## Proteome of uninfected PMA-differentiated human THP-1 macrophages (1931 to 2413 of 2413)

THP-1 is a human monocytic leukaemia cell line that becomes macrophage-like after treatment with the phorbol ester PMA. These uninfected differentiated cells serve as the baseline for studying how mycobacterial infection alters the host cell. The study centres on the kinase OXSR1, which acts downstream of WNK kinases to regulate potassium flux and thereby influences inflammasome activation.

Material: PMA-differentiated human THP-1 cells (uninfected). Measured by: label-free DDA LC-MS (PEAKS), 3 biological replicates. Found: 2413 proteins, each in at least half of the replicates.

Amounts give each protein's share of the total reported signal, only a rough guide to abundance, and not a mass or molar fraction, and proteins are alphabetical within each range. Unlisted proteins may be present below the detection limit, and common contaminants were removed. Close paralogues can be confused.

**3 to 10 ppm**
ABRAXAS2 (BRISC complex subunit Abraxas 2); ACAA2 (3-ketoacyl-CoA thiolase, mitochondrial); ACADS (Short-chain specific acyl-CoA dehydrogenase, mitochondrial); ACOT13 (Acyl-coenzyme A thioesterase 13); ACOT9 (Acyl-coenzyme A thioesterase 9, mitochondrial); ACOX1 (Peroxisomal acyl-coenzyme A oxidase 1); ADGRE2 (Adhesion G protein-coupled receptor E2); ADO (2-aminoethanethiol dioxygenase); AGA (N(4)-(beta-N-acetylglucosaminyl)-L-asparaginase); AKAP8 (A-kinase anchor protein 8); AKAP8L (A-kinase anchor protein 8-like); AKR1B1 (Aldo-keto reductase family 1 member B1); ALDH1L2 (Mitochondrial 10-formyltetrahydrofolate dehydrogenase).
ALDH4A1 (Delta-1-pyrroline-5-carboxylate dehydrogenase, mitochondrial); AP2A2 (AP-2 complex subunit alpha-2); AP3S1 (AP-3 complex subunit sigma-1); APIP (Methylthioribulose-1-phosphate dehydratase); APOE (Apolipoprotein E); APOL2 (Apolipoprotein L2); APPL1 (DCC-interacting protein 13-alpha); ARF5 (ADP-ribosylation factor 5); ARFGAP1 (ADP-ribosylation factor GTPase-activating protein 1); ARFGAP3 (ADP-ribosylation factor GTPase-activating protein 3); ARFGEF1 (Brefeldin A-inhibited guanine nucleotide-exchange protein 1); ARGLU1 (Arginine and glutamate-rich protein 1); ARHGAP15 (Rho GTPase-activating protein 15).
ARHGEF6 (Rho guanine nucleotide exchange factor 6); ARID1A (AT-rich interactive domain-containing protein 1A); ARIH1 (E3 ubiquitin-protein ligase ARIH1); ARL3 (ADP-ribosylation factor-like protein 3); ARSA (Arylsulfatase A); ARSB (Arylsulfatase B); ASAP1 (Arf-GAP with SH3 domain, ANK repeat and PH domain-containing protein 1); ASCC2 (Activating signal cointegrator 1 complex subunit 2); ASNS (Asparagine synthetase [glutamine-hydrolyzing]); ASPSCR1 (Tether containing UBX domain for GLUT4); ATG16L1 (Autophagy-related protein 16-1); ATP6V0A1 (V-type proton ATPase 116 kDa subunit a 1); ATXN2 (Ataxin-2).
BAK1 (Bcl-2 homologous antagonist/killer); BAZ1B (Tyrosine-protein kinase BAZ1B); BOP1 (Ribosome biogenesis protein BOP1); BST1 (ADP-ribosyl cyclase/cyclic ADP-ribose hydrolase 2); C11orf54 (Ester hydrolase C11orf54); CASP4 (Caspase-4); CASP7 (Caspase-7); CASS4 (Cas scaffolding protein family member 4); CCDC88A (Girdin); CCDC97 (Coiled-coil domain-containing protein 97); CD14 (Monocyte differentiation antigen CD14); CD33 (Myeloid cell surface antigen CD33); CD82 (CD82 antigen).
CDK11A (Cyclin-dependent kinase 11A); CDKN2AIP (CDKN2A-interacting protein); CERS6 (Ceramide synthase 6); CHD1L (Chromodomain-helicase-DNA-binding protein 1-like); CHID1 (Chitinase domain-containing protein 1); CHMP6 (Charged multivesicular body protein 6); CIAO2A (Cytosolic iron-sulfur assembly component 2A); CIAO2B (Cytosolic iron-sulfur assembly component 2B); CISD1 (CDGSH iron-sulfur domain-containing protein 1); CKAP4 (Cytoskeleton-associated protein 4); CLUH (Clustered mitochondria protein homolog); CNK3/IPCEF1 (CNK3/IPCEF1 fusion protein); CNOT3 (CCR4-NOT transcription complex subunit 3).
COASY (Bifunctional coenzyme A synthase); COMMD8 (COMM domain-containing protein 8); COPS7A (COP9 signalosome complex subunit 7a); CPOX (Oxygen-dependent coproporphyrinogen-III oxidase, mitochondrial); CPSF1 (Cleavage and polyadenylation specificity factor subunit 1); CPSF3 (Cleavage and polyadenylation specificity factor subunit 3); CPT1A (Carnitine O-palmitoyltransferase 1, liver isoform); CRYZL1 (Quinone oxidoreductase-like protein 1); CSTF3 (Cleavage stimulation factor subunit 3); CTNNA1 (Catenin alpha-1); CTNNBL1 (Beta-catenin-like protein 1); CUL1 (Cullin-1); CUL5 (Cullin-5).
CYB5R1 (NADH-cytochrome b5 reductase 1); DAP3 (Small ribosomal subunit protein mS29); DBT (Lipoamide acyltransferase component of branched-chain alpha-keto acid dehydrogenase complex, mitochondrial); DCP1A (mRNA-decapping enzyme 1A); DCUN1D1 (DCN1-like protein 1); DDX27 (Probable ATP-dependent RNA helicase DDX27); DDX54 (ATP-dependent RNA helicase DDX54); DENND3 (DENN domain-containing protein 3); DFFA (DNA fragmentation factor subunit alpha); DGLUCY (D-glutamate cyclase, mitochondrial); DHX30 (ATP-dependent RNA helicase DHX30); DIAPH2 (Protein diaphanous homolog 2); DLGAP4 (Disks large-associated protein 4).
DNAAF5 (Dynein axonemal assembly factor 5); DNAJC13 (DnaJ homolog subfamily C member 13); DNAJC2 (DnaJ homolog subfamily C member 2); DNTTIP2 (Deoxynucleotidyltransferase terminal-interacting protein 2); DOCK11 (Dedicator of cytokinesis protein 11); DSTN (Destrin); DUSP12 (Dual specificity protein phosphatase 12); DYNC1LI2 (Cytoplasmic dynein 1 light intermediate chain 2); DYNLT3 (Dynein light chain Tctex-type 3); EIF1 (Eukaryotic translation initiation factor 1); EIF2B1 (Translation initiation factor eIF2B subunit alpha); EIF2B3 (Translation initiation factor eIF2B subunit gamma); EIF2B4 (Translation initiation factor eIF2B subunit delta).
EIF4G3 (Eukaryotic translation initiation factor 4 gamma 3); ELF1 (ETS-related transcription factor Elf-1); EPS15L1 (Epidermal growth factor receptor substrate 15-like 1); ERLIN1 (Erlin-1); EXOC3 (Exocyst complex component 3); EXOSC10 (Exosome complex component 10); FAM107B (Protein FAM107B); FAM114A2 (Protein FAM114A2); FAM20C (Extracellular serine/threonine protein kinase FAM20C); FAM50A (Protein FAM50A); FBP1 (Fructose-1,6-bisphosphatase 1); FGD3 (FYVE, RhoGEF and PH domain-containing protein 3); FRY (Protein furry homolog).
FTL (Ferritin light chain); FUT8 (Alpha-(1,6)-fucosyltransferase); FXR2 (RNA-binding protein FXR2); GATAD2A (Transcriptional repressor p66-alpha); GBF1 (Golgi-specific brefeldin A-resistance guanine nucleotide exchange factor 1); GCLM (Glutamate--cysteine ligase regulatory subunit); GGA1 (ADP-ribosylation factor-binding protein GGA1); GLYR1 (Cytokine-like nuclear factor N-PAC); GMPPA (Mannose-1-phosphate guanylyltransferase regulatory subunit alpha); GOLGB1 (Golgin subfamily B member 1); GOLM1 (Golgi membrane protein 1); GOLM2 (Protein GOLM2); GPKOW (G-patch domain and KOW motifs-containing protein).
GTF2F1 (General transcription factor IIF subunit 1); GUSB (Beta-glucuronidase); HAX1 (HCLS1-associated protein X-1); HDHD2 (Haloacid dehalogenase-like hydrolase domain-containing protein 2); HIBCH (3-hydroxyisobutyryl-CoA hydrolase, mitochondrial); HK2 (Hexokinase-2); HMOX2 (Heme oxygenase 2); HSDL2 (Hydroxysteroid dehydrogenase-like protein 2); HYPK (Huntingtin-interacting protein K); IBA57 (Iron-sulfur cluster assembly factor IBA57, mitochondrial); IDH3G (Isocitrate dehydrogenase [NAD] subunit gamma, mitochondrial); IFI44 (Interferon-induced protein 44); IK (Protein Red).
IKBKB (Inhibitor of nuclear factor kappa-B kinase subunit beta); IKBKG (NF-kappa-B essential modulator); ILKAP (Integrin-linked kinase-associated serine/threonine phosphatase 2C); IPCEF1 (Interactor protein for cytohesin exchange factors 1); IPO9 (Importin-9); IRF2BP2 (Interferon regulatory factor 2-binding protein 2); ITGA4 (Integrin alpha-4); ITGAV (Integrin alpha-V); JPT2 (Jupiter microtubule associated homolog 2); KDM1A (Lysine-specific histone demethylase 1A); KGD4 (Alpha-ketoglutarate dehydrogenase component 4); KIF2A (Kinesin-like protein KIF2A); KPNA1 (Importin subunit alpha-5).
KPNA3 (Importin subunit alpha-4); LACTB (Serine beta-lactamase-like protein LACTB, mitochondrial); LAIR1 (Leukocyte-associated immunoglobulin-like receptor 1); LANCL2 (LanC-like protein 2); LAS1L (Ribosomal biogenesis protein LAS1L); LIPA (Lysosomal acid lipase/cholesteryl ester hydrolase); LNPEP (Leucyl-cystinyl aminopeptidase); LPP (Lipoma-preferred partner); LRCH1 (Leucine-rich repeat and calponin homology domain-containing protein 1); LRCH4 (Leucine-rich repeat and calponin homology domain-containing protein 4); LRRC57 (Leucine-rich repeat-containing protein 57); LSM14A (Protein LSM14 homolog A); LSM2 (U6 snRNA-associated Sm-like protein LSm2).
LUZP1 (Leucine zipper protein 1); LYRM7 (Complex III assembly factor LYRM7); LZIC (Protein LZIC); MAD1L1 (Mitotic spindle assembly checkpoint protein MAD1); MAGT1 (Dolichyl-diphosphooligosaccharide--protein glycosyltransferase subunit MAGT1); MAN2A1 (Alpha-mannosidase 2); MAP2K3 (Dual specificity mitogen-activated protein kinase kinase 3); MAP2K4 (Dual specificity mitogen-activated protein kinase kinase 4); MAX (Protein max); MAZ (Myc-associated zinc finger protein); MBD3 (Methyl-CpG-binding domain protein 3); MBOAT7 (Membrane-bound acylglycerophosphatidylinositol O-acyltransferase MBOAT7); MBP (Myelin basic protein).
MCCC1 (Methylcrotonoyl-CoA carboxylase subunit alpha, mitochondrial); ME1 (NADP-dependent malic enzyme); MED15 (Mediator of RNA polymerase II transcription subunit 15); MEF2C (Myocyte-specific enhancer factor 2C); MESD (LRP chaperone MESD); MFAP1 (Microfibrillar-associated protein 1); MGAT2 (Alpha-1,6-mannosyl-glycoprotein 2-beta-N-acetylglucosaminyltransferase); MIA2 (Melanoma inhibitory activity protein 2); MKI67 (Proliferation marker protein Ki-67); MMAB (Corrinoid adenosyltransferase MMAB); MMUT (Methylmalonyl-CoA mutase, mitochondrial); MNDA (Myeloid cell nuclear differentiation antigen); MPST (3-mercaptopyruvate sulfurtransferase).
MRC2 (C-type mannose receptor 2); MRE11 (Double-strand break repair protein MRE11); MRI1 (Methylthioribose-1-phosphate isomerase); MRPL19 (Large ribosomal subunit protein bL19m); MRPL27 (Large ribosomal subunit protein bL27m); MRPL37 (Large ribosomal subunit protein mL37); MRPL38 (Large ribosomal subunit protein mL38); MRPL39 (Large ribosomal subunit protein mL39); MRPL46 (Large ribosomal subunit protein mL46); MRPL47 (Large ribosomal subunit protein uL29m); MRPL53 (Large ribosomal subunit protein mL53); MRPL54 (Large ribosomal subunit protein mL54); MRPL9 (Large ribosomal subunit protein bL9m).
MRPS23 (Small ribosomal subunit protein mS23); MRPS30 (Large ribosomal subunit protein mL65); MRPS34 (Small ribosomal subunit protein mS34); MRPS35 (Small ribosomal subunit protein mS35); MYG1 (MYG1 exonuclease); MYO9B (Unconventional myosin-IXb); NAPG (Gamma-soluble NSF attachment protein); NDRG3 (Protein NDRG3); NDUFS7 (NADH dehydrogenase [ubiquinone] iron-sulfur protein 7, mitochondrial); NEK6 (Serine/threonine-protein kinase Nek6); NEMF (Ribosome quality control complex subunit NEMF); NES (Nestin); NFKB1 (Nuclear factor NF-kappa-B p105 subunit).
NIPBL (Nipped-B-like protein); NOC2L (Nucleolar complex protein 2 homolog); NOL6 (Nucleolar protein 6); NOP10 (H/ACA ribonucleoprotein complex subunit 3); NPM3 (Nucleoplasmin-3); NRBP1 (Nuclear receptor-binding protein); NSFL1C (NSFL1 cofactor p47); NT5C2 (Cytosolic purine 5'-nucleotidase); NUDCD2 (NudC domain-containing protein 2); NUP107 (Nuclear pore complex protein Nup107); NUP160 (Nuclear pore complex protein Nup160); NUP35 (Nucleoporin NUP35); NUP50 (Nuclear pore complex protein Nup50).
NUP54 (Nucleoporin p54); NUP88 (Nuclear pore complex protein Nup88); OAS1 (2'-5'-oligoadenylate synthase 1); OGFRL1 (Opioid growth factor receptor-like protein 1); OTUD4 (OTU domain-containing protein 4); OTUD6B (Deubiquitinase OTUD6B); OTULIN (Ubiquitin thioesterase otulin); OXSR1 (Serine/threonine-protein kinase OSR1); PAG1 (Phosphoprotein associated with glycosphingolipid-enriched microdomains 1); PAK1 (Serine/threonine-protein kinase PAK 1); PAPOLA (Poly(A) polymerase alpha); PARP10 (Protein mono-ADP-ribosyltransferase PARP10); PATL1 (Protein PAT1 homolog 1).
PAXX (Protein PAXX); PCYOX1 (Prenylcysteine oxidase 1); PDP1 ([Pyruvate dehydrogenase [acetyl-transferring]]-phosphatase 1, mitochondrial); PEDS1 (Plasmanylethanolamine desaturase 1); PES1 (Pescadillo homolog); PEX11B (Peroxisomal membrane protein 11B); PIGS (GPI-anchor transamidase component PIGS); PIH1D1 (PIH1 domain-containing protein 1); PIK3R1 (Phosphatidylinositol 3-kinase regulatory subunit alpha); PKN1 (Serine/threonine-protein kinase N1); PLD3 (5'-3' exonuclease PLD3); PLIN2 (Perilipin-2); PLS3 (Plastin-3).
PMVK (Phosphomevalonate kinase); POLDIP2 (Polymerase delta-interacting protein 2); POM121C (Nuclear envelope pore membrane protein POM 121C); PPFIA1 (Liprin-alpha-1); PPP1R10 (Serine/threonine-protein phosphatase 1 regulatory subunit 10); PPP1R12A (Protein phosphatase 1 regulatory subunit 12A); PPP3R1 (Calcineurin subunit B type 1); PPP4C (Serine/threonine-protein phosphatase 4 catalytic subunit); PPP4R2 (Serine/threonine-protein phosphatase 4 regulatory subunit 2); PPP6R2 (Serine/threonine-protein phosphatase 6 regulatory subunit 2); PRKRA (Interferon-inducible double-stranded RNA-dependent protein kinase activator A); PRPF31 (U4/U6 small nuclear ribonucleoprotein Prp31); PRPSAP2 (Phosphoribosyl pyrophosphate synthase-associated protein 2).
PRRC1 (Protein PRRC1); PSME3IP1 (PSME3-interacting protein); PTCD3 (Small ribosomal subunit protein mS39); PTDSS1 (Phosphatidylserine synthase 1); PTPN1 (Tyrosine-protein phosphatase non-receptor type 1); PTPN23 (Tyrosine-protein phosphatase non-receptor type 23); PTRH2 (Peptidyl-tRNA hydrolase 2, mitochondrial); PUM3 (Pumilio homolog 3); PYCR3 (Pyrroline-5-carboxylate reductase 3); RAB6A (Ras-related protein Rab-6A); RAB9A (Ras-related protein Rab-9A); RABEP1 (Rab GTPase-binding effector protein 1); RABGAP1L (Rab GTPase-activating protein 1-like).
RAE1 (mRNA export factor RAE1); RALB (Ras-related protein Ral-B); RANBP9 (Ran-binding protein 9); RAPGEF1 (Rap guanine nucleotide exchange factor 1); RBM10 (RNA-binding protein 10); RBM12B (RNA-binding protein 12B); RBM15 (RNA-binding protein 15); RCN2 (Reticulocalbin-2); REPS1 (RalBP1-associated Eps domain-containing protein 1); RGS10 (Regulator of G-protein signaling 10); RHOT2 (Mitochondrial Rho GTPase 2); RIC8A (Chaperone Ric-8A); RIMOC1 (RAB7A-interacting MON1-CCZ1 complex subunit 1).
RMDN1 (Regulator of microtubule dynamics protein 1); RMDN3 (Regulator of microtubule dynamics protein 3); RNASEH2A (Ribonuclease H2 subunit A); ROCK1 (Rho-associated protein kinase 1); RPA1 (Replication protein A 70 kDa DNA-binding subunit); RPAP3 (RNA polymerase II-associated protein 3); RPL26 (Large ribosomal subunit protein uL24); RPRD2 (Regulation of nuclear pre-mRNA domain-containing protein 2); RRAGC (Ras-related GTP-binding protein C); RRP1 (Ribosomal RNA processing protein 1 homolog A); RRP9 (U3 small nucleolar RNA-interacting protein 2); RWDD1 (RWD domain-containing protein 1); SDHAF2 (Succinate dehydrogenase assembly factor 2, mitochondrial).
SEC23IP (SEC23-interacting protein); SELENOF (Selenoprotein F); SEPTIN8 (Septin-8); SERPINI1 (Neuroserpin); SH3GLB2 (Endophilin-B2); SIL1 (Nucleotide exchange factor SIL1); SKIC8 (Superkiller complex protein 8); SLC25A10 (Mitochondrial dicarboxylate carrier); SLC30A7 (Zinc transporter 7); SMAD9 (Mothers against decapentaplegic homolog 9); SMARCD2 (SWI/SNF-related matrix-associated actin-dependent regulator of chromatin subfamily D member 2); SMARCE1 (SWI/SNF-related matrix-associated actin-dependent regulator of chromatin subfamily E member 1); SMC4 (Structural maintenance of chromosomes protein 4).
SMNDC1 (Survival of motor neuron-related-splicing factor 30); SNAP29 (Synaptosomal-associated protein 29); SNAPIN (SNARE-associated protein Snapin); SPART (Spartin); SPTLC1 (Serine palmitoyltransferase 1); SQLE (Squalene monooxygenase); SRA1 (Steroid receptor RNA activator 1); STAM (Signal transducing adapter molecule 1); STAT6 (Signal transducer and activator of transcription 6); STING1 (Stimulator of interferon genes protein); STK4 (Serine/threonine-protein kinase 4); STUB1 (E3 ubiquitin-protein ligase CHIP); SYK (Tyrosine-protein kinase SYK).
SYMPK (Symplekin); TAOK3 (Serine/threonine-protein kinase TAO3); TBC1D10B (TBC1 domain family member 10B); TBC1D13 (TBC1 domain family member 13); TBCD (Tubulin-specific chaperone D); TCF25 (Ribosome quality control complex subunit TCF25); TEX264 (Testis-expressed protein 264); TFCP2 (Alpha-globin transcription factor CP2); THOC2 (THO complex subunit 2); THUMPD1 (THUMP domain-containing protein 1); TIA1 (Cytotoxic granule associated RNA binding protein TIA1); TIMM9 (Mitochondrial import inner membrane translocase subunit Tim9); TMA7 (Translation machinery-associated protein 7).
TMEM209 (Transmembrane protein 209); TMEM30A (Cell cycle control protein 50A); TOE1 (Target of EGR1 protein 1); TOR1AIP2 (Torsin-1A-interacting protein 2); TOR2A (Torsin-2A); TRIP13 (Pachytene checkpoint protein 2 homolog); TRIP6 (Thyroid receptor-interacting protein 6); TRMT1 (tRNA (guanine(26)-N(2))-dimethyltransferase); TRMT112 (Multifunctional methyltransferase subunit TRM112-like protein); TRPV2 (Transient receptor potential cation channel subfamily V member 2); TSG101 (Tumor susceptibility gene 101 protein); TTC1 (Tetratricopeptide repeat protein 1); TUBA4A (Tubulin alpha-4A chain).
TUBGCP2 (Gamma-tubulin complex component 2); TXLNA (Alpha-taxilin); TXNIP (Thioredoxin-interacting protein); UBA5 (Ubiquitin-like modifier-activating enzyme 5); UBAP2 (Ubiquitin-associated protein 2); UBE2G2 (Ubiquitin-conjugating enzyme E2 G2); UBE2H (Ubiquitin-conjugating enzyme E2 H); UBE4A (Ubiquitin conjugation factor E4 A); UBL7 (Ubiquitin-like protein 7); UBQLN2 (Ubiquilin-2); USP9X (Ubiquitin carboxyl-terminal hydrolase 9X); UTRN (Utrophin); VAMP7 (Vesicle-associated membrane protein 7).
VAV3 (Guanine nucleotide exchange factor VAV3); VPS13C (Intermembrane lipid transfer protein VPS13C); VPS28 (Vacuolar protein sorting-associated protein 28 homolog); VPS4A (Vacuolar protein sorting-associated protein 4A); WASHC5 (WASH complex subunit 5); WBP11 (WW domain-binding protein 11); WDFY1 (WD repeat and FYVE domain-containing protein 1); WDR18 (WD repeat-containing protein 18); WDR26 (WD repeat-containing protein 26); WDR33 (pre-mRNA 3' end processing protein WDR33); WDR82 (WD repeat-containing protein 82); XPOT (Exportin-T); YARS2 (Tyrosine--tRNA ligase, mitochondrial).
YKT6 (Synaptobrevin homolog YKT6); YLPM1 (YLP motif-containing protein 1); ZC3H15 (Zinc finger CCCH domain-containing protein 15); ZNG1B (Zinc-regulated GTPase metalloprotein activator 1B); ZPR1 (Zinc finger protein ZPR1).

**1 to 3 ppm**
AGL (Glycogen debranching enzyme); AHCTF1 (Protein ELYS); ARIH2 (E3 ubiquitin-protein ligase ARIH2); ATP2B4 (Plasma membrane calcium-transporting ATPase 4); B4GALT1 (Beta-1,4-galactosyltransferase 1); BMP2K (BMP-2-inducible protein kinase); CEBPZ (CCAAT/enhancer-binding protein zeta); CLASP2 (CLIP-associating protein 2); CLIP1 (CAP-Gly domain-containing linker protein 1); CWC27 (Spliceosome-associated protein CWC27 homolog); CXorf38 (Uncharacterized protein CXorf38); DDX19B (ATP-dependent RNA helicase DDX19B); DDX60 (Probable ATP-dependent RNA helicase DDX60); DENND4B (DENN domain-containing protein 4B); DHODH (Dihydroorotate dehydrogenase (quinone), mitochondrial); DHRS1 (Dehydrogenase/reductase SDR family member 1); ECM1 (Extracellular matrix protein 1).
EPN1 (Epsin-1); ERLEC1 (Endoplasmic reticulum lectin 1); EXOC4 (Exocyst complex component 4); GCDH (Glutaryl-CoA dehydrogenase, mitochondrial); GPHN (Gephyrin); HEATR1 (HEAT repeat-containing protein 1); HEATR3 (HEAT repeat-containing protein 3); HECTD3 (E3 ubiquitin-protein ligase HECTD3); IRF5 (Interferon regulatory factor 5); KDM3B (Lysine-specific demethylase 3B); LIG3 (DNA ligase 3); LRCH3 (DISP complex protein LRCH3); LRRC40 (Leucine-rich repeat-containing protein 40); MAIP1 (m-AAA protease-interacting protein 1, mitochondrial); MED29 (Mediator of RNA polymerase II transcription subunit 29); MRPL3 (Large ribosomal subunit protein uL3m); MRPS18A (Large ribosomal subunit protein mL66).
MRPS27 (Small ribosomal subunit protein mS27); MTMR12 (Myotubularin-related protein 12); MTOR (Serine/threonine-protein kinase mTOR); MYO18A (Unconventional myosin-XVIIIa); N4BP1 (NEDD4-binding protein 1); NCBP3 (Nuclear cap-binding protein subunit 3); NCOA7 (Nuclear receptor coactivator 7); NELFCD (Negative elongation factor C/D); NHERF1 (Na(+)/H(+) exchange regulatory cofactor NHE-RF1); NIF3L1 (NIF3-like protein 1); OS9 (Protein OS-9); PARP12 (Protein mono-ADP-ribosyltransferase PARP12); PGPEP1 (Pyroglutamyl-peptidase 1); PXN (Paxillin); RAB44 (Ras-related protein Rab-44); RALBP1 (RalA-binding protein 1); RFC4 (Replication factor C subunit 4).
RFX5 (DNA-binding protein RFX5); RNASEH2B (Ribonuclease H2 subunit B); RNASEL (2-5A-dependent ribonuclease); RNF170 (E3 ubiquitin-protein ligase RNF170); RRP8 (Ribosomal RNA-processing protein 8); SCAF8 (SR-related and CTD-associated factor 8); SRGAP2 (SLIT-ROBO Rho GTPase-activating protein 2); STAM2 (Signal transducing adapter molecule 2); STRBP (Spermatid perinuclear RNA-binding protein); STRN4 (Striatin-4); TAOK1 (Serine/threonine-protein kinase TAO1); TBRG4 (FAST kinase domain-containing protein 4); TMED8 (Protein TMED8); TTYH3 (Protein tweety homolog 3); UAP1L1 (UDP-N-acetylhexosamine pyrophosphorylase-like protein 1); UBE4B (Ubiquitin conjugation factor E4 B); UBL4A (Ubiquitin-like protein 4A).
UBXN6 (UBX domain-containing protein 6); USP19 (Ubiquitin carboxyl-terminal hydrolase 19); USP47 (Ubiquitin carboxyl-terminal hydrolase 47); USP8 (Ubiquitin carboxyl-terminal hydrolase 8); UTP18 (U3 small nucleolar RNA-associated protein 18 homolog); UTP3 (Something about silencing protein 10); VIPAS39 (Spermatogenesis-defective protein 39 homolog); VIRMA (Protein virilizer homolog); VPS37B (Vacuolar protein sorting-associated protein 37B); VPS45 (Vacuolar protein sorting-associated protein 45); VPS51 (Vacuolar protein sorting-associated protein 51 homolog); WTAP (Pre-mRNA-splicing regulator WTAP); ZNF787 (Zinc finger protein 787).

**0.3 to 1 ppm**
ACSF3 (Malonate--CoA ligase ACSF3, mitochondrial); DDX52 (Probable ATP-dependent RNA helicase DDX52); ELP1 (Elongator complex protein 1); NT5E (5'-nucleotidase); RELCH (RAB11-binding protein RELCH); SPR (Sepiapterin reductase); TTC38 (Tetratricopeptide repeat protein 38).